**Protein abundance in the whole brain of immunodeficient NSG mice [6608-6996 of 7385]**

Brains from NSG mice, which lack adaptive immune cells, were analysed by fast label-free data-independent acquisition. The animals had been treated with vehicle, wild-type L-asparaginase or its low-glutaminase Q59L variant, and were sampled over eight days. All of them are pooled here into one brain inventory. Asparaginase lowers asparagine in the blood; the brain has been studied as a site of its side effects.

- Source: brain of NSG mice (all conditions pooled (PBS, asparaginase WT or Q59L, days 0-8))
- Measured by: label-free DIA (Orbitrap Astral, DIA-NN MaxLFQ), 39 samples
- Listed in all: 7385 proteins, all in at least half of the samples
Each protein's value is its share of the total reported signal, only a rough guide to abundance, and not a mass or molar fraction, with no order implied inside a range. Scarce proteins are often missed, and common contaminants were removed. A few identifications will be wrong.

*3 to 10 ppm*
Gene name,Name
Aasdhppt,L-aminoadipate-semialdehyde dehydrogenase-phosphopantetheinyl transferase
Aatf,Protein AATF
Abcd1,ATP-binding cassette sub-family D member 1
Accs,1-aminocyclopropane-1-carboxylate synthase-like protein 1
Adam17,Disintegrin and metalloproteinase domain-containing protein 17
Adcyap1,Pituitary adenylate cyclase-activating polypeptide
Aff4,AF4/FMR2 family member 4
Afm,Afamin
Alg14,UDP-N-acetylglucosamine transferase subunit ALG14
Alg6,"Dolichyl pyrophosphate Man9GlcNAc2 alpha-1,3-glucosyltransferase"
Amd2/Amd1,S-adenosylmethionine decarboxylase proenzyme 2
Ankrd13c,Ankyrin repeat domain-containing protein 13C
Ap5z1,AP-5 complex subunit zeta-1
Apbb1ip,Amyloid beta A4 precursor protein-binding family B member 1-interacting protein
Aplf,Aprataxin and PNK-like factor
Arhgap10,Rho GTPase-activating protein 10
Arhgap20,Rho GTPase-activating protein 20
Arhgef28,Rho guanine nucleotide exchange factor 28
Arid4b,AT-rich interactive domain-containing protein 4B
Arl13b,ADP-ribosylation factor-like protein 13B
Armcx4,"Armadillo repeat containing, X-linked 4"
Arnt2,Aryl hydrocarbon receptor nuclear translocator 2
Atf2,Cyclic AMP-dependent transcription factor ATF-2
Atp13a2,Polyamine-transporting ATPase 13A2
Atp13a3,Polyamine-transporting ATPase 13A3
Atp13a5,Probable cation-transporting ATPase 13A5
Atxn1l,Ataxin-1-like
Aup1,Lipid droplet-regulating VLDL assembly factor AUP1
B3galt2,"Beta-1,3-galactosyltransferase 2"
Bfar,Bifunctional apoptosis regulator
Bloc1s3,Biogenesis of lysosome-related organelles complex 1 subunit 3
Bmal1,Basic helix-loop-helix ARNT-like protein 1
Bmp2k,BMP-2-inducible protein kinase
C6,Complement component C6
C8a,Complement component C8 alpha chain
Cachd1,VWFA and cache domain-containing protein 1
Card19,Caspase recruitment domain-containing protein 19
Carmil3,"Capping protein, Arp2/3 and myosin-I linker protein 3"
Cbll1,E3 ubiquitin-protein ligase Hakai
Ccdc120,Coiled-coil domain-containing protein 120
Ccnt1,Cyclin-T1
Ccnt2,Cyclin-T2
Cdc37l1,Hsp90 co-chaperone Cdc37-like 1
Cdc45,Cell division control protein 45 homolog
Cdk12,Cyclin-dependent kinase 12
Cdk4,Cyclin-dependent kinase 4
Cdk7,Cyclin-dependent kinase 7
Cdkal1,Threonylcarbamoyladenosine tRNA methylthiotransferase
Celf6,CUGBP Elav-like family member 6
Cep131,Centrosomal protein of 131 kDa
Cetn3,Centrin-3
Cfi,Complement factor I
Chd3,Chromodomain helicase DNA binding protein 3
Chrm2,Muscarinic acetylcholine receptor M2
Cibar1,CBY1-interacting BAR domain-containing protein 1
Clgn,Calmegin
Clmp,CXADR-like membrane protein
Cluap1,Clusterin-associated protein 1
Cmc2,COX assembly mitochondrial protein 2 homolog
Cnot4,CCR4-NOT transcription complex subunit 4
Cntln,Centlein
Copz2,Coatomer subunit zeta-2
Cox4i2,"Cytochrome c oxidase subunit 4 isoform 2, mitochondrial"
Cpn1,Carboxypeptidase N catalytic chain
Crhbp,Corticotropin-releasing factor-binding protein
Crip2,Cysteine-rich protein 2
Crtc2,CREB-regulated transcription coactivator 2
Cry2,Cryptochrome-2
Ctbs,Di-N-acetylchitobiase
Ctdspl2,CTD small phosphatase-like protein 2
Ctsl,Procathepsin L
Custos,Protein CUSTOS
Dalrd3,DALR anticodon-binding domain-containing protein 3
Dbr1,Lariat debranching enzyme
Ddx24,ATP-dependent RNA helicase DDX24
Ddx28,Probable ATP-dependent RNA helicase DDX28
Ddx56,Probable ATP-dependent RNA helicase DDX56
Dimt1,Dimethyladenosine transferase
Dis3l,DIS3-like exonuclease 1
Disp2,Protein dispatched homolog 2
Dixdc1,Dixin
Dlg5,Disks large homolog 5
Dnaaf5,Dynein axonemal assembly factor 5
Dnaaf9,Dynein axonemal assembly factor 9
Dner,Delta and Notch-like epidermal growth factor-related receptor
Dock8,Dedicator of cytokinesis protein 8
Dpf2,Zinc finger protein ubi-d4
Drp2,Dystrophin-related protein 2
Ecd,Protein ecdysoneless homolog
Ecel1,Endothelin-converting enzyme-like 1
Eed,Polycomb protein EED
Eef2k,Eukaryotic elongation factor 2 kinase
Eif2d,Eukaryotic translation initiation factor 2D
Elp5,Elongator complex protein 5
Emilin2,EMILIN-2
Epha5,Ephrin type-A receptor 5
Ephx4,Epoxide hydrolase 4
Ercc3,General transcription and DNA repair factor IIH helicase/translocase subunit XPB
Ergic2,Endoplasmic reticulum-Golgi intermediate compartment protein 2
Etfrf1,Electron transfer flavoprotein regulatory factor 1
Evi5,Ecotropic viral integration site 5 protein
Exosc6,Exosome complex component MTR3
Exph5,Exophilin-5
F10,Coagulation factor X
F5,Coagulation factor V
Fads3,Fatty acid desaturase 3
Faim,Fas apoptotic inhibitory molecule 1
Fam13c,Protein FAM13C
Farp2,"FERM, ARHGEF and pleckstrin domain-containing protein 2"
Fcgrt,IgG receptor FcRn large subunit p51
Fcho1,F-BAR domain only protein 1
Fchsd1,F-BAR and double SH3 domains protein 1
Fgd2,"FYVE, RhoGEF and PH domain-containing protein 2"
Fgfr1,Fibroblast growth factor receptor 1
Fkbp10,Peptidyl-prolyl cis-trans isomerase FKBP10
Fkbpl,FK506-binding protein-like
Fmn1,Formin-1
Frmd5,FERM domain-containing protein 5
Fuca2,Plasma alpha-L-fucosidase
Fzd1,Frizzled-1
Gal3st3,Galactose-3-O-sulfotransferase 3
Gbp7,Guanylate-binding protein 7
Gch1,GTP cyclohydrolase 1
Gemin4,Gem (Nuclear organelle) associated protein 4
Glt1d1,Glycosyltransferase 1 domain-containing protein 1
Gnai3,Guanine nucleotide-binding protein G(i) subunit alpha-3
Gnl3l,Guanine nucleotide-binding protein-like 3-like protein
Gosr2,Golgi SNAP receptor complex member 2
Gp1ba,Platelet glycoprotein Ib alpha chain
Gpr151,G-protein coupled receptor 151 protein
Gpsm2,G-protein-signaling modulator 2
Grk5,G protein-coupled receptor kinase 5
Gse1,Genetic suppressor element 1
Gtf3c2,General transcription factor 3C polypeptide 2
Gtpbp2,GTP-binding protein 2
Gtpbp3,"5-taurinomethyluridine-[tRNA] synthase subunit GTPB3, mitochondrial"
H2-T3,"H-2 class I histocompatibility antigen, TLA(B) alpha chain"
Hbq1b,Globin d1
Hck,Tyrosine-protein kinase HCK
Hdac8,Histone deacetylase 8
Hdac9,Histone deacetylase 9
Hexd,Hexosaminidase D
Hirip3,HIRA-interacting protein 3
Ift122,Intraflagellar transport protein 122 homolog
Ift81,Intraflagellar transport protein 81 homolog
Il16,Pro-interleukin-16
Ints12,Integrator complex subunit 12
Ints6,Integrator complex subunit 6
Ints8,Integrator complex subunit 8
Kank1,KN motif and ankyrin repeat domains 1
Kansl3,KAT8 regulatory NSL complex subunit 3
Kat7,Histone acetyltransferase KAT7
Kcnh2,Voltage-gated inwardly rectifying potassium channel KCNH2
Kcnip2,A-type potassium channel modulatory protein KCNIP2
Kcnj2,Inward rectifier potassium channel 2
Kcnq5,Potassium voltage-gated channel subfamily KQT member 5
Khnyn,Protein KHNYN
Kiaa0319,Dyslexia-associated protein KIAA0319 homolog
Kiaa2013,Uncharacterized protein KIAA2013
Klf13,Krueppel-like factor 13
Klhdc2,Kelch domain-containing protein 2
Ldlr,Low-density lipoprotein receptor
Lgals3bp,Galectin-3-binding protein
Lhfpl2,LHFPL tetraspan subfamily member 2 protein
Limk2,LIM domain kinase 2
Lrrc14,Leucine-rich repeat-containing protein 14
Lrrc49,Leucine-rich repeat-containing protein 49
Lrrtm3,Leucine-rich repeat transmembrane neuronal protein 3
Lurap1,Leucine rich adaptor protein 1
Lyrm2,LYR motif-containing protein 2
Man1a1,"Mannosyl-oligosaccharide 1,2-alpha-mannosidase IA"
Masp1,Mannan-binding lectin serine protease 1
Matn2,Matrilin-2
Mcl1,Induced myeloid leukemia cell differentiation protein Mcl-1 homolog
Mcm3ap,Germinal-center associated nuclear protein
Med17,Mediator of RNA polymerase II transcription subunit 17
Med20,Mediator of RNA polymerase II transcription subunit 20
Med22,Mediator of RNA polymerase II transcription subunit 22
Med23,Mediator of RNA polymerase II transcription subunit 23
Med27,Mediator of RNA polymerase II transcription subunit 27
Mical2,[F-actin]-monooxygenase MICAL2
Mid2,Probable E3 ubiquitin-protein ligase MID2
Mknk1,MAP kinase-interacting serine/threonine-protein kinase 1
Morc3,MORC family CW-type zinc finger protein 3
Morf4l2,Mortality factor 4-like protein 2
Mre11,Double-strand break repair protein MRE11
Mrm3,"rRNA methyltransferase 3, mitochondrial"
Mtcl2,Microtubule cross-linking factor 2
Mtmr14,"Phosphatidylinositol-3,5-bisphosphate 3-phosphatase MTMR14"
Mtrf1,"Peptide chain release factor 1, mitochondrial"
Mtus1,Microtubule-associated tumor suppressor 1 homolog
Myd88,Myeloid differentiation primary response protein MyD88
N4bp3,NEDD4-binding protein 3
Nadsyn1,Glutamine-dependent NAD(+) synthetase
Nbeal1,Neurobeachin like 1
Nek1,Serine/threonine-protein kinase Nek1
Neurl4,Neuralized-like protein 4
Nfkbib,NF-kappa-B inhibitor beta
Nfrkb,Nuclear factor related to kappa-B-binding protein
Nhsl1,NHS-like protein 1
Nlk,Serine/threonine-protein kinase NLK
Nmd3,60S ribosomal export protein NMD3
Noc2l,Nucleolar complex protein 2 homolog
Nol6,Nucleolar protein 6
Npr2,Atrial natriuretic peptide receptor 2
Nr2f2,COUP transcription factor 2
Nsd2,Histone-lysine N-methyltransferase NSD2
Nsd3,Histone-lysine N-methyltransferase NSD3
Ntaq1,Protein N-terminal glutamine amidohydrolase
Nup42,Nucleoporin NUP42
Nvl,Nuclear valosin-containing protein-like
Nwd1,NACHT domain- and WD repeat-containing protein 1
Obscn,Obscurin
Pan2,PAN2-PAN3 deadenylation complex catalytic subunit Pan2
Panx1,Pannexin-1
Pawr,PRKC apoptosis WT1 regulator protein
Paxbp1,PAX3- and PAX7-binding protein 1
Pcsk1,Neuroendocrine convertase 1
Pdcd11,Protein RRP5 homolog
Pdcd2,Programmed cell death protein 2
Pde11a,"Dual 3',5'-cyclic-AMP and -GMP phosphodiesterase 11A"
Pde9a,"High affinity cGMP-specific 3',5'-cyclic phosphodiesterase 9A"
Pdp2,"[Pyruvate dehydrogenase [acetyl-transferring]]-phosphatase 2, mitochondrial"
Pdzd4,PDZ domain-containing protein 4
Pdzrn3,E3 ubiquitin-protein ligase PDZRN3
Pex16,Peroxisomal membrane protein PEX16
Pgghg,Protein-glucosylgalactosylhydroxylysine glucosidase
Phf10,PHD finger protein 10
Phf20l1,PHD finger protein 20-like protein 1
Phlpp2,PH domain leucine-rich repeat-containing protein phosphatase 2
Phrf1,PHD and RING finger domain-containing protein 1
Pkd2,Polycystin-2
Pklr,Pyruvate kinase PKLR
Plcxd2,PI-PLC X domain-containing protein 2
Plekhh3,Pleckstrin homology domain-containing family H member 3
Plekho1,Pleckstrin homology domain-containing family O member 1
Pnisr,Arginine/serine-rich protein PNISR
Pnkd,Probable thioesterase PNKD
Pno1,RNA-binding protein PNO1
Pnpla7,Patatin-like phospholipase domain-containing protein 7
Polr1a,DNA-directed RNA polymerase I subunit RPA1
Polr3c,DNA-directed RNA polymerase III subunit RPC3
Prkd2,Serine/threonine-protein kinase D2
Prmt9,Protein arginine N-methyltransferase 9
Prorp,Mitochondrial ribonuclease P catalytic subunit
Psmb9,Proteasome subunit beta type-9
Ptgis,Prostacyclin synthase
Ptpdc1,Protein tyrosine phosphatase domain-containing protein 1
Ptprc,Receptor-type tyrosine-protein phosphatase C
Ptpru,Receptor-type tyrosine-protein phosphatase U
Pwp2,Periodic tryptophan protein 2 homolog
Pwwp3a,PWWP domain-containing DNA repair factor 3A
Q8R092,Protein C1orf43 homolog
Q9CRC3,UPF0235 protein C15orf40 homolog
Qsox2,Sulfhydryl oxidase 2
Rab3il1,Guanine nucleotide exchange factor for Rab-3A
Rab43,Ras-related protein Rab-43
Radil,Ras-associating and dilute domain-containing protein
Ralgps1,Ras-specific guanine nucleotide-releasing factor RalGPS1
Rapgef6,Rap guanine nucleotide exchange factor (GEF) 6
Rb1,Retinoblastoma-associated protein
Rbfa,"Putative ribosome-binding factor A, mitochondrial"
Rbm7,RNA-binding protein 7
Rcbtb2,RCC1 and BTB domain-containing protein 2
Reep3,Receptor expression-enhancing protein 3
Retreg1,Reticulophagy regulator 1
Rexo4,RNA exonuclease 4
Rfc4,Replication factor C subunit 4
Rfxap,Regulatory factor X-associated protein
Rhag,Ammonium transporter Rh type A
Rhbdl3,Rhomboid-related protein 3
Rhobtb2,Rho-related BTB domain-containing protein 2
Ring1,E3 ubiquitin-protein ligase RING1
Rnasel,2-5A-dependent ribonuclease
Rnf157,E3 ubiquitin ligase Rnf157
Rpl7l1,Large ribosomal subunit protein uL30-like 1
Rragd,Ras-related GTP-binding protein D
Rtkn,Rhotekin
Rusc2,AP-4 complex accessory subunit RUSC2
Rxra,Retinoic acid receptor RXR-alpha
Rxrb,Retinoic acid receptor RXR-beta
Saal1,Protein SAAL1
Samd10,Sterile alpha motif domain-containing protein 10
Sec22a,Vesicle-trafficking protein SEC22a
Sec24d,"SEC24 homolog D, COPII coat complex component"
Sec62,Translocation protein SEC62
Selenoh,Selenoprotein H
Serpina10,Protein Z-dependent protease inhibitor
Serpind1,Heparin cofactor 2
Sgsh,Heparan N-sulfatase
Sh2b2,SH2B adapter protein 2
Sik2,Serine/threonine-protein kinase SIK2
Sin3b,Paired amphipathic helix protein Sin3b
Slc13a3,Na(+)/dicarboxylate cotransporter 3
Slc22a4,Solute carrier family 22 member 4
Slc35a2,UDP-galactose translocator
Slc36a1,Proton-coupled amino acid transporter 1
Slc6a6,Sodium- and chloride-dependent taurine transporter
Smap,Small acidic protein
Smarcc1,SWI/SNF complex subunit SMARCC1
Smg5,Nonsense-mediated mRNA decay factor SMG5
Smg9,Nonsense-mediated mRNA decay factor SMG9
Smox,Spermine oxidase
Smyd2,N-lysine methyltransferase SMYD2
Snip1,Smad nuclear-interacting protein 1
Spata2,Spermatogenesis-associated protein 2
Spats2,Spermatogenesis-associated serine-rich protein 2
Sptlc1,Serine palmitoyltransferase 1
St3gal2,"CMP-N-acetylneuraminate-beta-galactosamide-alpha-2,3-sialyltransferase 2"
St3gal5,"Lactosylceramide alpha-2,3-sialyltransferase"
Stat2,Signal transducer and activator of transcription 2
Stat6,Signal transducer and transcription activator 6
Steep1,STING ER exit protein
Sting1,Stimulator of interferon genes protein
Stk11ip,Serine/threonine-protein kinase 11-interacting protein
Stk16,Serine/threonine-protein kinase 16
Stox2,Storkhead-box protein 2
Stx2,Syntaxin-2
Swi5,DNA repair protein SWI5 homolog
Syvn1,E3 ubiquitin-protein ligase synoviolin
Szt2,KICSTOR complex protein SZT2
Tab3,TGF-beta-activated kinase 1 and MAP3K7-binding protein 3
Taf5l,TAF5-like RNA polymerase II p300/CBP-associated factor-associated factor 65 kDa subunit 5L
Taf6,Transcription initiation factor TFIID subunit 6
Taf6l,TAF6-like RNA polymerase II p300/CBP-associated factor-associated factor 65 kDa subunit 6L
Taf7,Transcription initiation factor TFIID subunit 7
Tapbp,Tapasin
Tasor,Protein TASOR
Tatdn3,Putative deoxyribonuclease TATDN3
Tbc1d20,TBC1 domain family member 20
Tbc1d8,TBC1 domain family member 8
Tcf4,Transcription factor 4
Tcirg1,V-type proton ATPase subunit a
Tfe3,Transcription factor E3
Tgfbr1,TGF-beta receptor type-1
Thoc7,THO complex subunit 7 homolog
Tlk1,Serine/threonine-protein kinase tousled-like 1
Tmed1,Transmembrane emp24 domain-containing protein 1
Tmem117,Transmembrane protein 117
Tmem151a,Transmembrane protein 151A
Tmem161b,Transmembrane protein 161B
Tmem181a,Transmembrane protein 181A
Tmem209,Transmembrane protein 209
Tmem266,Transmembrane protein 266
Tprn,Taperin
Tradd,Tumor necrosis factor receptor type 1-associated DEATH domain protein
Traf6,TNF receptor-associated factor 6
Trak2,"Trafficking protein, kinesin binding 2"
Triobp,TRIO and F-actin-binding protein
Trip4,Activating signal cointegrator 1
Trmt11,tRNA (guanine(10)-N(2))-methyltransferase TRMT11
Trmt1l,tRNA (guanine(27)-N(2))-dimethyltransferase
Trpc4ap,Short transient receptor potential channel 4-associated protein
Ttll7,Tubulin polyglutamylase TTLL7
Tubgcp5,Gamma-tubulin complex component 5
Txlng,Gamma-taxilin
Txndc16,Thioredoxin domain-containing protein 16
Txnrd3,Thioredoxin reductase 3
Ube2j2,Ubiquitin-conjugating enzyme E2 J2
Uck2,Uridine-cytidine kinase 2
Uhrf2,E3 ubiquitin-protein ligase UHRF2
Unc5b,Netrin receptor UNC5B
Urb2,URB2 ribosome biogenesis 2 homolog (S. cerevisiae)
Usp22,Ubiquitin carboxyl-terminal hydrolase 22
Usp34,Ubiquitin carboxyl-terminal hydrolase 34
Usp48,Ubiquitin carboxyl-terminal hydrolase 48
Utp14a,U3 small nucleolar RNA-associated protein 14 homolog A
Utp15,U3 small nucleolar RNA-associated protein 15 homolog
Utp20,Small subunit processome component 20 homolog
Wdr24,GATOR2 complex protein WDR24
Wdr3,WD repeat-containing protein 3
Wdr35,WD repeat-containing protein 35
Xkr6,XK-related protein 6
Xpo6,Exportin-6
Yeats4,YEATS domain-containing protein 4
Yif1a,Protein YIF1A
Yju2,Splicing factor YJU2
Zdhhc18,Palmitoyltransferase ZDHHC18
Zfp871,Zinc finger protein 871
Zfp947,"Predicted gene, EG210853"
Zfpm1,Zinc finger protein ZFPM1
Zfyve16,Zinc finger FYVE domain-containing protein 16
Zic2,Zinc finger protein ZIC 2
Zmat2,Zinc finger matrin-type protein 2
Zmym4,Zinc finger MYM-type protein 4
Znf22,Zinc finger protein 22
Znf346,Zinc finger protein 346
Znf592,Zinc finger protein 592
Znf687,Zinc finger protein 687